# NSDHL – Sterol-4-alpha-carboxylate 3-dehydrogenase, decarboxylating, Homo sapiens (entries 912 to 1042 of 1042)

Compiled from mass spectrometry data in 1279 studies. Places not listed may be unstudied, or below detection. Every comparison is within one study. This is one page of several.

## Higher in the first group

  day 10 vs day 1 of differentiation, without IGF1, in primary human myotubes differentiated in culture from skeletal muscle myoblasts in serum-free medium: 1.6x (n=4)
  day 10 vs day 1 of differentiation, with IGF1, in primary human myotubes differentiated in culture from skeletal muscle myoblasts in serum-free medium: 1.6x (n=4)
  CDS2 knockout vs control sgRNA, in human NCI-H2030 lung cancer cells: 2x (n=4)
  doxycycline-induced CDS2 knockout vs DMSO vehicle, in human OMM2.5 uveal melanoma cells expressing Cas9 with a doxycycline-inducible CDS2 sgRNA: 1.5x (n=3)
  RMC-7977 (168 h) vs DMSO, in human PANC-1 pancreatic cancer cells: 1.5x (n=3)
  sotorasib plus JWJ-01-306 vs sotorasib alone (5 days), in human pancreatic ductal adenocarcinoma cells: 1.6x (n=3)
  day 59 duct-like organoids vs day 13 pancreatic progenitors, in pancreatic cells differentiated in vitro from human embryonic stem cell line HUES8: 2.3x (n=3)
  5 uM brequinar (24 h) vs DMSO, in human PaTu-8988T pancreatic cancer cells: 1.5x (n=3)
  cisplatin-induced drug-resistant cells vs parental, in single human PC3 prostate cancer cells: 1.7x (n=72)
  doxycycline-induced EWSR1-FLI1 knockdown vs untreated, in human RD-ES Ewing sarcoma cells with doxycycline-inducible EWSR1-FLI1 shRNA: 1.6x (n=3)
  48 h after enzymatic dissociation vs undissociated monolayer, in human induced pluripotent stem cell-derived retinal pigment epithelium monolayers: 1.4x (n=3)
  palbociclib alone (enlarged) vs palbociclib plus Torin1 for 6 days, in human RPE1 cells arrested in G1 with palbociclib: 1.7x (n=3)
  enlarged cells vs contact-inhibited cells, both in palbociclib for 6 days, in human RPE1 cells arrested in G1 with palbociclib: 1.5x (n=3)
  rosiglitazone vs DMSO (8 days), in in vitro differentiated human SGBS adipocytes: 1.6x (n=3)
  10 µM TBBPS vs DMSO (8 days), in in vitro differentiated human SGBS adipocytes: 1.7x (n=4)
  10 µM TCBPS vs DMSO (8 days), in in vitro differentiated human SGBS adipocytes: 1.7x (n=4)
  retinoic acid in 10% FBS for 6 days vs undifferentiated, in human SH-SY5Y neuroblastoma cells: 2x (n=3)
  retinoic acid then retinoic acid plus TPA in 10% FBS for 6 days vs undifferentiated, in human SH-SY5Y neuroblastoma cells: 1.7x (n=3)
  retinoic acid in 3% FBS for 6 days vs undifferentiated, in human SH-SY5Y neuroblastoma cells: 2x (n=3)
  retinoic acid then retinoic acid plus TPA in 3% FBS for 6 days vs undifferentiated, in human SH-SY5Y neuroblastoma cells: 1.9x (n=3)
  differentiation for 10 days vs undifferentiated, wild type, in human SH-SY5Y neuroblastoma cells: 1.9x (n=3)
  CDS2 knockout vs control sgRNA, in human SK-MEL-2 melanoma cells: 1.7x (n=4)
  500 nM decitabine vs untreated, in human SKOV3-IP1 ovarian cancer cells: 1.7x (n=3)
  FB23-2 (8 µM, 24 h) vs DMSO, in patient-derived SU-DIPGXIII diffuse midline glioma cells: 2.1x (n=3)
  MZ1-resistant vs parental, in human SUM159 breast cancer cells: 2.3x (n=4)
  Semliki Forest virus infection vs mock, in human THP-1 cells: 1.8x (n=4)
  IFN-γ (24 h) vs untreated control at 24 h, in human U-2 OS osteosarcoma cells: 1.9x (n=3)
  DON vs untreated, in human U937 promonocytic cells: 1.3x (n=3)
  DON plus prostratin vs untreated, in human U937 promonocytic cells: 1.3x (n=3)
  TBXT-inhibiting DARPin D4 vs control DARPin E3_5, both with IGFBP3 knockout, in human UM-Chor1 chordoma cells expressing Cas9: 1.6x (n=3)
  1 nM R1881 for 14 h vs DMSO, in human VCaP prostate cancer cells after 2 days in hormone-deprived medium: 1.7x (n=3)
  1 nM R1881 for 28 h vs DMSO, in human VCaP prostate cancer cells after 2 days in hormone-deprived medium: 1.9x (n=3)

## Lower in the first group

  22Rv1 prostate cancer cells vs benign RWPE-1 cells, both in MEM, in human 22Rv1 prostate cancer cells vs human RWPE-1 benign prostate epithelial cells: 1.5x (n=3)
  day 120 vs day 0 of differentiation, in human cerebral organoids derived from stem cells: 1.4x (n=4)
  Torin vs DMSO, in cultured human cells (FamC set): 1.6x (n=4)
  Torin vs DMSO, in cultured human cells (FamB set): 1.4x (n=4)
  14 days of differentiation (PBS) vs undifferentiated, in human neural stem cells differentiated in culture for 14 days vs human neural stem cells in culture: 1.6x (n=3)
  30 days of differentiation vs undifferentiated stem cells, in human neocortex-derived neuroepithelial stem cell cultures: 1.9x (n=3)
  60 days of differentiation vs undifferentiated stem cells, in human neocortex-derived neuroepithelial stem cell cultures: 2.1x (n=3)
  90 days of differentiation vs undifferentiated stem cells, in human neocortex-derived neuroepithelial stem cell cultures: 2.4x (n=3)
  120 days of differentiation vs undifferentiated stem cells, in human neocortex-derived neuroepithelial stem cell cultures: 2.5x (n=2)
  embryoid body differentiation vs undifferentiated stem cells, in embryoid bodies differentiated from human H9 embryonic stem cells vs human H9 embryonic stem cells: 1.3x (n=3)
  embryoid body differentiation vs undifferentiated stem cells, in embryoid bodies differentiated from human HS980 embryonic stem cells vs human HS980 embryonic stem cells: 1.3x (n=3)
  COX6B1 knockout vs wild type, in human HEK293 cells: 2.1x (n=3)
  ATP5F1B knockout vs wild type, in human HEK293 cells: 1.8x (n=3)
  SDHA knockout vs control, in human HEK293 cells: 1.7x (n=3)
  chronic heat stress 39 °C for 4 days vs 37 °C, Hsp90α knockout, in human HEK293T cells: 1.6x (n=3)
  chronic heat stress 39 °C for 4 days vs 37 °C, Hsp90β knockout, in human HEK293T cells: 1.7x (n=3)
  NDUFA8 knockout vs wild type, in human HEK293T cells: 1.6x (n=3)
  NDUFAF1 knockout vs wild type, in human HEK293T cells: 1.7x (n=3)
  TIMMDC1 knockout vs wild type, in human HEK293T cells: 1.5x (n=3)
  HNF4A DNA-binding domain deletion vs wild type, at day 9, in hepatic progenitor cells (day 9 of differentiation) derived from human embryonic stem cells: 2.4x (n=4)
  HNF4A DNA-binding domain deletion vs wild type, at day 16, in immature hepatocytes (day 16 of differentiation) derived from human embryonic stem cells: 3.5x (n=4)
  sodium butyrate (0.5 mM, 5 days) vs undifferentiated, in human HL-60 clone 15 cells: 2x (n=4)
  sodium butyrate plus IL-5 (5 days) vs undifferentiated, in human HL-60 clone 15 cells: 1.8x (n=4)
  25 µM mitragynine (24 h) vs DMSO vehicle, in human HT-29 colorectal adenocarcinoma cells: 1.8x (n=5)
  day 4 vs day 0 of neuronal differentiation, in H9 human embryonic stem cells differentiating into induced neurons by NGN2 induction: 1.5x (n=2)
  day 6 vs day 0 of neuronal differentiation, in H9 human embryonic stem cells differentiating into induced neurons by NGN2 induction: 1.4x (n=2)
  9 days of differentiation vs undifferentiated iPSCs, in human iPSC-derived NGN2-induced glial-free excitatory neurons (igNeurons) differentiated from iPSCs: 1.9x (n=3)
  day 40 neurons vs undifferentiated iPSCs, in human iPSC-derived NGN2-induced glial-free excitatory neurons (igNeurons) differentiated from iPSCs: 1.8x (n=3)
  chronic BRAF-inhibitor resistant vs parental, both DMSO-treated, in human K029A melanoma cells: 2.1x (n=3)
  MYLIP knockdown vs non-targeting control, in lysosomes isolated by Lyso-IP from human K562 CRISPRi cells (total lysosomal extract): 1.6x (n=3)
  LNCaP prostate cancer cells vs benign RWPE-1 cells, both in MEM, in human LNCaP prostate cancer cells vs human RWPE-1 benign prostate epithelial cells: 1.7x (n=3)
  day 120 vs day 40 in hSYN1::dTomato+ neurons, in hSYN1::dTomato-positive cells FACS-sorted from telencephalic organoids grown from human H9 dual reporter stem cells: 1.3x (n=3)
  temozolomide for 6 days vs untreated, in human U251 glioblastoma cells under continuous temozolomide treatment: 1.6x (n=5)
  H2O2 (60 min) vs untreated, in chromatin fraction of human U2OS cells: 1.9x (n=4)

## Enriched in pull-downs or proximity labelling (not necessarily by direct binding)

  HA-SARS-CoV-2 ORF3 pull-down vs control pull-down, in anti-HA pull-downs from human A549 cells expressing HA-tagged viral proteins: quantified only in SARS2 ORF3 (n=4)
  calnexin-HA pull-down vs untagged-cell pull-down, mock-infected, in anti-HA pull-downs of ER-enriched post-mitochondrial fractions from human A549 cells: 13x (n=6)
  3xFLAG-AMBRA1 pull-down vs 3xFLAG alone, in anti-FLAG pull-downs from human BT-12 atypical teratoid rhabdoid tumor cells: quantified only in BT12 AMBRA1 (n=5)
  3xFLAG-AMBRA1 pull-down vs 3xFLAG alone, both with pevonedistat, in anti-FLAG pull-downs from human BT-16 atypical teratoid rhabdoid tumor cells: quantified only in BT16 AMBRA1 inhibitor (n=5)
  full-length MKLP2-GFP pull-down vs GFP alone, in GFP pull-downs from human cells: 2.1x (n=3)
  TurboID-KCNK3 pull-down vs YFP or empty-vector control, in streptavidin pull-downs of biotinylated proteins from human cells expressing TurboID constructs: 2.2x (n=4)
  NDUFA9 pull-down vs mitochondrial-targeted control, empty vector, DMSO, in streptavidin pull-downs of mitochondrial fractions from human cultured cells expressing TurboID (BF) fusions: 2.4x (n=3)
  ATP5A pull-down vs mitochondrial-targeted control, empty vector, DMSO, in streptavidin pull-downs of mitochondrial fractions from human cultured cells expressing TurboID (BF) fusions: 2.2x (n=3)
  TXNDC15-GFP pull-down vs control IP, in GFP pull-downs from human cultured epithelial cells: 69x (n=2)
  x-alk-IAA probe with UV vs DMSO vehicle, in neutravidin pull-downs of clicked probe-labeled proteins from human epithelial cancer cells: 5.5x (n=4)
  x-alk-IAA probe with UV vs without UV, in neutravidin pull-downs of clicked probe-labeled proteins from human epithelial cancer cells: 2.9x (n=4)
  x-alk-TA probe with UV vs without UV, in neutravidin pull-downs of clicked probe-labeled proteins from human epithelial cancer cells: 2.3x (n=4)
  BirA*-GR pull-down vs BirA* alone, both with dexamethasone, in BioID streptavidin pull-downs of BirA*-GR from human Flp-In T-REx 293 cells vs streptavidin pull-downs of BirA* control from human Flp-In T-REx 293 cells: 9.6x (n=2)
  V5-MOSPD2 pull-down vs untagged control pull-down, in anti-V5 nanobody pull-downs from Toxoplasma gondii ME49-infected human foreskin fibroblasts: quantified only in V5-MOSPD2 bait (n=2)
  STG-p62 pull-down vs p62 knockout pull-down, in GFP-Trap pull-downs from the membranous fraction of human Hap1 cells: 2.1x (n=3)
  GFP-METTL9 pull-down vs GFP alone, in GFP-Trap pull-downs from human HEK-293 T-REx Flp-In cells: 4.7x (n=3)
  Strep-tagged ubiquitin pull-down vs empty beads, in Strep-Tactin pull-downs from human HEK293T whole cell extract: quantified only in Ub wild type (n=3)
  FAM134C homodimer pull-down vs Venus fragments alone, in anti-GFP pull-downs from human HEK293T cells transiently expressing split-Venus fragments: quantified only in FAM134C homodimer (n=3)
  EMC1-myc (Bpa variants) pull-down vs empty vector control, in anti-myc pull-downs from human HEK293T cells: 3x (n=4)
  PRICKLE3 miniTurboID vs miniTurboID alone, in streptavidin pull-downs of biotinylated proteins from human HEK293 T-REx cells expressing miniTurboID-V5: 3.5x (n=5)
  IRE1α-TurboID vs V5-TurboID control, both with DMSO, in streptavidin pull-downs of biotinylated proteins from human HMC-1.2 mast cell leukemia cells expressing IRE1α-TurboID vs streptavidin pull-downs of biotinylated proteins from human HMC-1.2 mast cell leukemia cells expressing V5-TurboID: quantified only in IRE1a DMSO (n=3)
  IRE1α-TurboID vs V5-TurboID control, both with tunicamycin, in streptavidin pull-downs of biotinylated proteins from human HMC-1.2 mast cell leukemia cells expressing IRE1α-TurboID vs streptavidin pull-downs of biotinylated proteins from human HMC-1.2 mast cell leukemia cells expressing V5-TurboID: quantified only in IRE1a TM (n=3)
  StcE E447D pull-down vs unenriched lysate, in StcE E447D mucin pull-downs from human K562 leukemia cell lysate vs human K562 leukemia cell lysate: 7.2x (n=3)
  STAT1-TurboID vs TurboID-GFP, no IFN-α2, in streptavidin pull-downs of biotinylated proteins from human MRC-5/hTERT lung fibroblasts expressing TurboID fusions: 6.6x (n=3)
  STAT1-TurboID vs TurboID-GFP, both with IFN-α2 for 20 min, in streptavidin pull-downs of biotinylated proteins from human MRC-5/hTERT lung fibroblasts expressing TurboID fusions: 7.1x (n=3)
  STAT1-TurboID vs TurboID-GFP, both with IFN-α2 for 120 min, in streptavidin pull-downs of biotinylated proteins from human MRC-5/hTERT lung fibroblasts expressing TurboID fusions: 7.2x (n=3)
  StcE E447D pull-down vs unenriched lysate, in StcE E447D mucin pull-downs from human OVCAR-3 ovarian cancer cell lysate vs human OVCAR-3 ovarian cancer cell lysate: 11x (n=3)
  OB-b3 probe (1 µM) vs null probe (20 µM), in biotin-azide Neutravidin pull-downs of photo-crosslinked probe-labelled proteins from human SJSA-1 cells: quantified only in OB-b3 probe (n=4)
  OP-1 probe (10 µM) vs null probe (20 µM), in biotin-azide Neutravidin pull-downs of photo-crosslinked probe-labelled proteins from human SJSA-1 cells: quantified only in OP-1 probe (n=4)
  PP-2 probe (5 µM) vs null probe (20 µM), in biotin-azide Neutravidin pull-downs of photo-crosslinked probe-labelled proteins from human SJSA-1 cells: quantified only in PP-2 probe (n=4)
  OB-b3 probe vs parent compound OB-b alone, in streptavidin-type (NeutrAvidin) enrichment of probe-labelled proteins from human SJSA-1 cells: quantified only in probe (n=4)
  probe PP-2 vs parent compound without probe, in biotin-neutravidin enrichments of photo-crosslinked, clicked proteins from human SJSA-1 osteosarcoma cells: quantified only in probe (n=4)
  biotin-labelled surface pull-down vs no-biotin control, in surface-biotinylated proteins from human U-87 MG glioblastoma cells: quantified only in U87 biotin (n=3)
  Rab27a-APEX2 pull-down vs NES-APEX2 pull-down, in streptavidin pull-downs of biotinylated proteins from human umbilical vein endothelial cells (HUVEC): 2.1x (n=3)

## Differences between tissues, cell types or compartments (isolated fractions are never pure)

  primary adipocytes vs stromal vascular fraction, in Homo sapiens: 2x higher (n=7)
  density fraction 4 (endo-lysosomal-enriched EVs) vs fraction 1 (plasma membrane-enriched EVs), in extracellular vesicles isolated by density gradient from postmortem brain tissue of individuals with Alzheimer's disease: 2.2x higher (n=8)
  density fraction 8 vs fraction 1, in extracellular vesicles isolated by density gradient from postmortem brain tissue of individuals with Alzheimer's disease: 2.7x higher (n=5)
  membrane/organelle fraction vs cytosol, resting cells, in Homo sapiens CD4+ T cells: 5.8x higher (n=3)
  isolated cerebral vessels vs bulk cortical tissue, in cortical brain tissue of healthy adult humans: 3.1x higher (n=4)
  nucleus vs cytoplasm in mock-infected cells, in Homo sapiens cultured cells: 94x lower (n=4)
  embryonic stem cells vs foreskin fibroblasts, in Homo sapiens: 1.8x lower (n=3)
  foreskin fibroblasts vs H9 embryonic stem cells, in Homo sapiens: 1.4x lower (n=3)
  foreskin fibroblasts vs HS980 embryonic stem cells, in Homo sapiens: 1.8x lower (n=3)
  nuclear vs cytoplasmic fraction, mock-infected, in Homo sapiens foreskin fibroblasts: 7.7x lower (n=3)
  plasma membrane vs crude membrane in HBMEC/ciB cells, in Homo sapiens HBMEC/ciB cells: 1.5x lower (n=3)
  nuclear fraction vs cytoplasmic fraction, in Homo sapiens HEK293F cells: 18x lower (n=4)
  microsomes vs cell lysate, in human HEK293T cells expressing cleavable epitope-tagged REEP5: 2.7x higher (n=3)
  microsomes vs cell lysate, in human HEK293T cells expressing cleavable epitope-tagged SEC61b: 2.2x higher (n=3)
  hepatic stellate cells vs hepatocytes, in Homo sapiens: 2.7x lower (n=3)
  HT-29 cells vs iPSCs, in Homo sapiens: 1.8x higher (n=3)
  hiPS cells vs HEK293 cells, both carrying inducible KRAB-dCas9, in Homo sapiens: 1.9x higher (n=3)
  KURAMOCHI vs OVSAHO cells, in Homo sapiens: 1.7x lower (n=6)
  KURAMOCHI vs NIHOVCAR3 cells, in Homo sapiens: 2x lower (n=6)
  KURAMOCHI vs CAOV3 cells, in Homo sapiens: 2.2x lower (n=6)
  liver sinusoidal endothelial cells vs hepatocytes, in Homo sapiens: 3.3x lower (n=3)
  MCF-7 vs HEK293 cells, in Homo sapiens: 1.7x higher (n=3)
  MoVes vs small EVs, in extracellular vesicles from human MDA-MB-231 breast cancer cells: 6.7x higher (n=3)
  nucleus vs whole cell input, in human neural stem cells: 2.1x lower (n=4)
  nucleus vs cytosol, in human neural stem cells: 2.2x lower (n=4)
  ductal organoids vs exocrine tissue, in Homo sapiens: 3.1x higher (n=2)
  PC3 vs 22RV1 cells, both vehicle controls in full medium, in Homo sapiens: 2.6x higher (n=2)
  RKO cells vs iPSCs, in Homo sapiens: 1.7x lower (n=3)
  extracellular vesicles vs whole cell lysate, in Homo sapiens trophectoderm stem cells: 1.5x lower (n=6)

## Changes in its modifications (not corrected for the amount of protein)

  T22 phosphorylation (Q15738): 30 min anti-IgM stimulation vs unstimulated, both with DMSO solvent, in human BL-2 Burkitt lymphoma cells: 2x lower (n=2)
  T22 phosphorylation (Q15738): LB-100 (4 µM, 12 h) vs untreated, in human SW-480 colorectal adenocarcinoma cells: 2.6x higher (n=4)